Title: SNAP25 (Multifunctional fusion protein) in Macaca mulatta

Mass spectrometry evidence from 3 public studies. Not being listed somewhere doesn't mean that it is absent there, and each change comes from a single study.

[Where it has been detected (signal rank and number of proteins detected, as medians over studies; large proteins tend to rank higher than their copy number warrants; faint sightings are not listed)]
primary visual cortex  #42 of 1200 (1 study)
superior temporal gyrus  #120 of 6000 (1 study)
supramarginal gyrus  #130 of 6200 (1 study)
entorhinal cortex  #59 of 1300 (1 study)
dorsolateral prefrontal cortex  #71 of 1100 (1 study)
hippocampus  #170 of 5800 (1 study)
frontal pole  #190 of 6000 (1 study)
hypothalamus  #230 of 6100 (1 study)
pituitary gland  #2200 of 7200 (1 study)
adrenal gland  #4700 of 7100 (1 study)

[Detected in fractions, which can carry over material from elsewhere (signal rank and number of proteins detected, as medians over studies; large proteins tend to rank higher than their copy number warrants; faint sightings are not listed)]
prefrontal cortex, heat-stable fraction  #5 of 1200 (1 study)